**SPD_1429 – LysM domain-containing protein, Streptococcus pneumoniae**

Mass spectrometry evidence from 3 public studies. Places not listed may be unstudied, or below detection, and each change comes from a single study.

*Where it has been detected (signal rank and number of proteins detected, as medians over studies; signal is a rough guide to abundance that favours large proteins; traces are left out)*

• cultured cells  #650 of 1300 (1 study)

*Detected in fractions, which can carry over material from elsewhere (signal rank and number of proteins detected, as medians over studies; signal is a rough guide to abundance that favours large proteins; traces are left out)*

• cultured cells, extracellular vesicles  #120 of 660 (1 study)

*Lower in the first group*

• Streptococcus pneumoniae serotype 2 strain D39 cells; SPD_0839 overexpression vs empty plasmid control: 1.6-fold (n=3)

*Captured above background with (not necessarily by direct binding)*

• anti-FLAG pull-downs from formaldehyde-crosslinked Streptococcus pneumoniae D39 cells grown in BHI medium; GpsB-FLAG pull-down vs untagged wild-type mock pull-down: 35-fold (n=3)